TMCO6 Transmembrane and coiled-coil domain-containing protein 6, Homo sapiens

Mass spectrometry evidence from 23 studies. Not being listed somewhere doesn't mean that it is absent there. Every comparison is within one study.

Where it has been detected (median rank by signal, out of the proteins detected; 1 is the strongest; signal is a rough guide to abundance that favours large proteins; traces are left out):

blood | no. 1900 of 3400 (1 study)
SEM cells | no. 3800 of 8100 (1 study)
HEK293 cells | no. 4800 of 11000 (1 study)
ovarian tumor | no. 4600 of 7300 (1 study)
Jurkat cells | no. 4700 of 6800 (3 studies, 3900 to 5000)
NCI-H2030 cells | no. 5200 of 7900 (1 study)
SK-MEL-147 cells | no. 5400 of 8000 (1 study)
SK-MEL-2 cells | no. 5600 of 8000 (1 study)
mobilized peripheral blood CD34+ cells | no. 5700 of 8300 (1 study)
iPSC-derived cardiomyocytes | no. 6800 of 11000 (1 study)
Huh7 cells | no. 7100 of 11000 (1 study)
HCT116 cells | no. 7500 of 11000 (1 study)

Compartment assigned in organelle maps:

cytosol (UniProt gives membrane) | NCI-H2009 cells, HEK293 cells
cytosol, including cytoskeleton (UniProt gives membrane) | HCC827 cells, NCI-H322 cells

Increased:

EBV infection (4 days) vs uninfected [primary B cells isolated from human peripheral blood and cultured]: 1.9-fold (n=3)
EBV infection (7 days) vs uninfected [primary B cells isolated from human peripheral blood and cultured]: 2.2-fold (n=3)
EBV infection (14 days) vs uninfected [primary B cells isolated from human peripheral blood and cultured]: 1.9-fold (n=3)
iPSC 201B7 vs parental dermal fibroblasts [human induced pluripotent stem cells 201B7 vs human dermal fibroblasts HDF1388 in culture]: 4.7-fold (n=3)
10 µM TBBPS vs DMSO (4 days) [in vitro differentiated human SGBS adipocytes]: 1.8-fold (n=4)
rosiglitazone vs DMSO (8 days) [in vitro differentiated human SGBS adipocytes]: 1.7-fold (n=3)
10 µM TBBPS vs DMSO (8 days) [in vitro differentiated human SGBS adipocytes]: 1.7-fold (n=4)

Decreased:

PRMT6 knockout vs none, both in JMJD5 knockout cells [human HepG2 cells]: 1.6-fold (n=3)
day 6 vs day 0 of neuronal differentiation [H9 human embryonic stem cells differentiating into induced neurons by NGN2 induction]: 1.3-fold (n=2)
day 8 vs day 0 of neuronal differentiation [H9 human embryonic stem cells differentiating into induced neurons by NGN2 induction]: 1.6-fold (n=2)
day 10 vs day 0 of neuronal differentiation [H9 human embryonic stem cells differentiating into induced neurons by NGN2 induction]: 1.7-fold (n=2)
day 12 vs day 0 of neuronal differentiation [H9 human embryonic stem cells differentiating into induced neurons by NGN2 induction]: 2-fold (n=2)
day 17 of differentiation vs day 0 [human induced pluripotent stem cells differentiated into keratinocytes in culture]: 2.2-fold (n=5)
day 7 of neuronal differentiation vs undifferentiated iPSCs [human KOLF2.1J iPSCs differentiated into neurons in culture]: 2.5-fold (n=5)
day 10 of neuronal differentiation vs undifferentiated iPSCs [human KOLF2.1J iPSCs differentiated into neurons in culture]: 3.7-fold (n=5)
day 21 of neuronal differentiation vs undifferentiated iPSCs [human KOLF2.1J iPSCs differentiated into neurons in culture]: 7.2-fold (n=5)
long-term estrogen-deprived (LTED) cells in their own estrogen-free medium vs parental cells in normal medium [human MCF7 breast cancer cells]: quantified only in parental (n=3)
palbociclib (7 days) vs DMSO, in serum-containing medium [human MDA-MB-231 breast cancer cells]: 1.8-fold (n=2)
palbociclib (7 days) vs DMSO, serum-free medium for the last 24 h [human MDA-MB-231 breast cancer cells]: 1.7-fold (n=3)
day 59 duct-like organoids vs day 13 pancreatic progenitors [pancreatic cells differentiated in vitro from human embryonic stem cell line HUES8]: 1.7-fold (n=3)

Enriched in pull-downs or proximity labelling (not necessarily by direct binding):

H1.2 pull-down vs empty beads [Strep-Tactin pull-downs from human HEK293T cell lysate]: quantified only in H1.2 (n=3)